Protein cargo of membrane vesicles from sulfur-grown 'Fervidacidithiobacillus caldus' ATCC 51756 [1-153 of 460]

'Fervidacidithiobacillus caldus' (formerly Acidithiobacillus caldus) is a moderately thermophilic, extremely acidophilic bacterium that gets its energy by oxidizing reduced sulfur compounds and takes part in bioleaching of mineral ores. Like other Gram-negative bacteria, it releases membrane vesicles that bud mostly from the outer membrane. Vesicle-enriched, cell-free fractions were collected from cultures grown on elemental sulfur, and their protein content was identified by mass spectrometry.

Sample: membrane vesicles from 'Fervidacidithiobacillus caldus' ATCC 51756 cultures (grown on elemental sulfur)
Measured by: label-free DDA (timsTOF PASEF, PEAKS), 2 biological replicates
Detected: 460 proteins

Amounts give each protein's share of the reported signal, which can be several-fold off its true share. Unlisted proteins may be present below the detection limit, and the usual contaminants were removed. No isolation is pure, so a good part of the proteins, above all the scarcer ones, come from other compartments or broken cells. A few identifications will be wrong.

| Symbol | Protein name | Abundance (ppm) | Seen in |
| --- | --- | --- | --- |
| Acaty_c2057 | Sulfur oxidation protein SoxB | 150000 | 2/2 |
| Acaty_c2182 | Membrane protein involved in aromatic hydrocarbon degradation | 130000 | 2/2 |
| Acaty_c2058 | Sulfur oxidation protein SoxZ | 110000 | 2/2 |
| Acaty_c1015 | Protein yceI | 90000 | 2/2 |
| Acaty_c0847 | Outer membrane protein beta-barrel domain-containing protein | 75000 | 2/2 |
| Acaty_c0716 | DUF3568 family protein | 63000 | 2/2 |
| Acaty_c0422 | Lipoprotein | 54000 | 2/2 |
| Acaty_c0596 | Sel1 domain protein repeat-containing protein | 41000 | 2/2 |
| Acaty_c1680 | Lipoprotein | 31000 | 2/2 |
| Acaty_c0850 | EF hand domain protein | 29000 | 2/2 |
| Acaty_c0489 | TPR domain protein | 28000 | 2/2 |
| Acaty_c1431 | Putative exported protein | 22000 | 2/2 |
| Acaty_m0144 | Outer membrane protein beta-barrel domain-containing protein | 22000 | 2/2 |
| Acaty_c2163 | Thiol:disulfide interchange protein DsbG | 17000 | 2/2 |
| Acaty_c0273 | Lipoprotein | 16000 | 2/2 |
| Acaty_c0446 | LPS-assembly lipoprotein RlpB (Rare lipoprotein B) | 16000 | 2/2 |
| Acaty_c2209 | Sulfur oxidation protein SoxY | 12000 | 2/2 |
| Acaty_c2336 | YtxH domain-containing protein | 12000 | 2/2 |
| lolA | Outer-membrane lipoprotein carrier protein | 8800 | 2/2 |
| Acaty_c1304 | Porin | 7100 | 2/2 |
| Acaty_c0775 | Tetratricopeptide repeat protein | 5600 | 2/2 |
| Acaty_c2197 | Molybdopterin biosynthesis protein MoeB | 5000 | 2/2 |
| Acaty_c2667 | Uncharacterized protein | 4700 | 2/2 |
| Acaty_c1961 | High-potential iron-sulfur protein | 4100 | 2/2 |
| metE | 5-methyltetrahydropteroyltriglutamate--homocysteine methyltransferase | 4000 | 2/2 |
| Acaty_c1061 | Putative exported protein | 3500 | 1/2 |
| Acaty_c0433 | Uncharacterized protein | 2500 | 2/2 |
| Acaty_m0149 | Uncharacterized protein | 2200 | 2/2 |
| Acaty_c2205 | Periplasmic binding protein-related protein | 2100 | 2/2 |
| Acaty_c2588 | Uncharacterized protein | 1900 | 2/2 |
| tuf | Elongation factor Tu | 1900 | 2/2 |
| Acaty_c2671 | OmpA-like domain-containing protein | 1800 | 2/2 |
| Acaty_c0947 | Ferritin | 1800 | 2/2 |
| dnaK | Chaperone protein DnaK | 1600 | 2/2 |
| rpsS | 30S ribosomal protein S19 | 1100 | 1/2 |
| Acaty_c1969 | RND efflux system outer membrane lipoprotein NodT family | 1000 | 2/2 |
| Acaty_c0514 | TonB-dependent receptor | 950 | 2/2 |
| Acaty_c0916 | Carboxysome shell protein CsoS1 | 910 | 2/2 |
| Acaty_c1804 | Uncharacterized protein | 890 | 2/2 |
| Acaty_m0044 | Glutamine synthetase | 800 | 2/2 |
| Acaty_c1692 | Glutamine synthetase | 800 | 2/2 |
| Acaty_c0330 | Glutamine synthetase | 800 | 2/2 |
| Acaty_c1797 | Uncharacterized protein | 720 | 2/2 |
| Acaty_c2532 | Cell division protein FtsI (Peptidoglycan synthetase) | 720 | 2/2 |
| Acaty_c0599 | Outer membrane protein OmpA/MotB family | 640 | 2/2 |
| Acaty_c0405 | Lipoprotein putative | 530 | 2/2 |
| Acaty_c2519 | Peptidylprolyl isomerase | 530 | 2/2 |
| cpoB | Cell division coordinator CpoB | 520 | 2/2 |
| Acaty_c2194 | CoB--CoM heterodisulfide reductase subunit B | 510 | 2/2 |
| pal | Peptidoglycan-associated protein | 500 | 2/2 |
| Acaty_c2540 | TolB protein periplasmic | 480 | 2/2 |
| tolB | Tol-Pal system protein TolB | 430 | 2/2 |
| Acaty_c2192 | Uncharacterized protein | 430 | 2/2 |
| Acaty_c0055 | Periplasmic heavy metal sensor | 420 | 2/2 |
| Acaty_c2538 | Periplasmic serine endoprotease DegP-like | 400 | 2/2 |
| Acaty_c0993 | Superoxide dismutase (Mn) | 370 | 2/2 |
| Acaty_c0432 | Uncharacterized protein | 370 | 1/2 |
| Acaty_c2672 | Phosphonate ABC transporter phosphate-binding periplasmic component | 340 | 2/2 |
| Acaty_c2717 | IncF plasmid conjugative transfer surface exclusion protein TraT | 310 | 2/2 |
| Acaty_c2053 | SoxAX cytochrome complex subunit A | 300 | 2/2 |
| Acaty_m0185 | Sarcosine oxidase alpha subunit | 280 | 2/2 |
| Acaty_c2065 | SCP2 domain-containing protein | 280 | 2/2 |
| Acaty_c0525 | Fap amyloid fiber secretin | 280 | 2/2 |
| Acaty_c0712 | Starvation lipoprotein Slp | 230 | 2/2 |
| rplV | 50S ribosomal protein L22 | 220 | 2/2 |
| Acaty_c2059 | Sulfur oxidation protein SoxY | 200 | 2/2 |
| rplY | 50S ribosomal protein L25 | 200 | 2/2 |
| ppc | Phosphoenolpyruvate carboxylase | 190 | 1/2 |
| Acaty_c1978 | Thiol:disulfide interchange protein | 190 | 2/2 |
| Acaty_c1354 | Pyrrolo-quinoline quinone repeat domain-containing protein | 180 | 2/2 |
| Acaty_c0260 | DUF4168 domain-containing protein | 180 | 2/2 |
| Acaty_c1134 | Type IV pilus biogenesis protein PilF | 180 | 2/2 |
| Acaty_c2224 | ErfK/YbiS/YcfS/YnhG family protein | 180 | 2/2 |
| Acaty_c2529 | Lipoprotein | 180 | 2/2 |
| rpmC | 50S ribosomal protein L29 | 170 | 2/2 |
| bamB | Outer membrane protein assembly factor BamB | 170 | 2/2 |
| rpoA | DNA-directed RNA polymerase subunit alpha | 160 | 2/2 |
| Acaty_c1526 | Type IV pilus biogenesis protein PilQ | 160 | 2/2 |
| Acaty_c2060 | DUF302 domain-containing protein | 160 | 2/2 |
| Acaty_c0431 | Probable Fe(2+)-trafficking protein | 150 | 2/2 |
| Acaty_c0180 | Porin | 150 | 2/2 |
| Acaty_c2044 | Outer membrane protein assembly factor BamC | 150 | 2/2 |
| Acaty_c1409 | Ribulose bisphosphate carboxylase | 150 | 1/2 |
| Acaty_c1146 | Phosphate-binding protein PstS | 130 | 2/2 |
| Acaty_c2494 | Stringent starvation protein A | 130 | 2/2 |
| bamA | Outer membrane protein assembly factor BamA | 130 | 2/2 |
| Acaty_c2607 | LppC putative lipoprotein | 120 | 2/2 |
| Acaty_c0585 | Periplasmic serine endoprotease DegP-like | 120 | 2/2 |
| Acaty_c2677 | Zinc ABC transporter periplasmic-binding protein ZnuA | 110 | 2/2 |
| tig | Trigger factor | 110 | 2/2 |
| Acaty_c1299 | Fructose-bisphosphate aldolase archaeal class I | 100 | 1/2 |
| Acaty_c2144 | Periplasmic serine endoprotease DegP-like | 93 | 2/2 |
| Acaty_c0881 | DUF302 domain-containing protein | 87 | 2/2 |
| Acaty_c1684 | High-potential iron-sulfur protein | 87 | 2/2 |
| Acaty_c0291 | Uncharacterized protein | 85 | 2/2 |
| Acaty_c0036 | Extracellular Matrix protein PelA | 82 | 2/2 |
| Acaty_c0736 | Putative lipoprotein | 80 | 2/2 |
| Acaty_c1351 | RND efflux system outer membrane lipoprotein NodT family | 73 | 2/2 |
| Acaty_c2070 | ABC-type transport system auxiliary component | 72 | 2/2 |
| Acaty_c2210 | Sulfur oxidation protein SoxZ | 69 | 2/2 |
| hisB | Imidazoleglycerol-phosphate dehydratase | 69 | 2/2 |
| Acaty_c0319 | Cytochrome_P460 domain-containing protein | 63 | 2/2 |
| Acaty_c1118 | TonB-dependent receptor | 63 | 2/2 |
| Acaty_c0691 | Porin | 62 | 2/2 |
| hscB | Co-chaperone protein HscB homolog | 62 | 2/2 |
| Acaty_c2517 | Carboxyl-terminal protease | 62 | 2/2 |
| Acaty_m0145 | Lipoprotein | 61 | 2/2 |
| Acaty_c1244 | Flagellin | 60 | 2/2 |
| Acaty_c2688 | Putative ABC transporter auxiliary component YrbC | 60 | 2/2 |
| Acaty_c1339 | Outer membrane porin, OprD family | 59 | 2/2 |
| Acaty_c2021 | Outer membrane porin, OprD family | 59 | 2/2 |
| Acaty_c2213 | Sulfur oxidation protein SoxB | 58 | 2/2 |
| bamD | Outer membrane protein assembly factor BamD | 57 | 2/2 |
| Acaty_c1499 | Putative Co/Zn/Cd efflux system membrane fusion protein | 55 | 2/2 |
| alaS | Alanine--tRNA ligase | 55 | 2/2 |
| Acaty_c2319 | TonB-dependent receptor | 54 | 2/2 |
| Acaty_c2457 | Deacylase | 53 | 2/2 |
| Acaty_c1103 | Membrane-bound lytic murein transglycosylase B | 51 | 2/2 |
| Acaty_c1500 | Outer membrane protein RND efflux system | 50 | 2/2 |
| bamE | Outer membrane protein assembly factor BamE | 49 | 2/2 |
| Acaty_c0882 | Porin | 49 | 2/2 |
| lolB | Outer-membrane lipoprotein LolB | 46 | 2/2 |
| Acaty_c0263 | Outer membrane protein beta-barrel domain-containing protein | 45 | 2/2 |
| surA | Chaperone SurA | 44 | 2/2 |
| Acaty_c0884 | PQQ_3 domain-containing protein | 43 | 2/2 |
| Acaty_c0844 | Putative NADH-dependent flavin oxidoreductase | 43 | 2/2 |
| Acaty_c0545 | SoxXA-binding protein SoxK | 42 | 2/2 |
| Acaty_c0013 | Uncharacterized protein with LysM domain | 42 | 2/2 |
| Acaty_c2039 | Universal stress protein UspA | 41 | 2/2 |
| Acaty_c2054 | Sulfur oxidation protein SoxX | 41 | 2/2 |
| Acaty_c1734 | Thiol:disulfide interchange protein DsbG | 40 | 2/2 |
| Acaty_c0849 | Sel1 repeat family protein | 39 | 2/2 |
| Acaty_c2211 | SoxAX cytochrome complex subunit A | 38 | 2/2 |
| Acaty_c0883 | DrsE domain-containing protein | 38 | 2/2 |
| Acaty_c2614 | TonB-dependent receptor | 37 | 2/2 |
| Acaty_c0880 | DrsE domain-containing protein | 37 | 2/2 |
| Acaty_1p0008 | Periplasmic heavy metal sensor | 36 | 2/2 |
| Acaty_c2359 | Putative lipoprotein | 36 | 2/2 |
| Acaty_c2439 | Thiol:disulfide interchange protein DsbG | 36 | 2/2 |
| Acaty_c0047 | DUF541 domain-containing protein | 35 | 2/2 |
| Acaty_c1317 | Cardiolipin synthetase | 35 | 2/2 |
| Acaty_c2249 | SMP-30/Gluconolaconase/LRE domain protein | 34 | 2/2 |
| Acaty_c0059 | Lipoprotein | 34 | 2/2 |
| purT | Formate-dependent phosphoribosylglycinamide formyltransferase | 31 | 2/2 |
| Acaty_c1491 | DrsE domain-containing protein | 30 | 2/2 |
| Acaty_c2069 | Surface lipoprotein | 29 | 2/2 |
| Acaty_c2228 | Putative ATP/GTP-binding protein | 29 | 2/2 |
| Acaty_c2248 | TonB-dependent receptor | 28 | 2/2 |
| Acaty_c2091 | Type I secretion outer membrane protein TolC | 28 | 2/2 |
| Acaty_c0529 | Fap protein with C39 domain | 28 | 2/2 |
| Acaty_c1702 | DUF4398 domain-containing protein | 28 | 2/2 |
| rplX | 50S ribosomal protein L24 | 27 | 2/2 |
| Acaty_c0358 | OmpA/MotB domain protein | 27 | 2/2 |

The list is led by the periplasmic sulfur-oxidation proteins SoxB, SoxZ and SoxY, together with the periplasmic protein YceI, outer membrane beta-barrel proteins, a porin and many lipoproteins. The outer-membrane lipoprotein carrier LolA and the LPS-assembly lipoprotein RlpB also rank high. This is the composition expected of vesicles derived mainly from the outer membrane and periplasm, while cytoplasmic proteins such as elongation factor Tu and DnaK rank well below them; some cytoplasmic proteins may come from a minority of double-membrane vesicles or from lysed cells in the preparation.